== 3-Hydroxyphenylpropionic acid ==

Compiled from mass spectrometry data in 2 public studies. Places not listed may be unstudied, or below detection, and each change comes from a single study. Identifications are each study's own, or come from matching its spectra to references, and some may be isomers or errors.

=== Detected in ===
* xenograft tumor (Homo sapiens with Mus musculus): 1 study

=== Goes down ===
* chronic 5% CCl4 vs olive oil control, in serum of adult mice: 1.7x (n=6)
* chronic 10% CCl4 vs olive oil control, in serum of adult mice: 1.8x (n=6)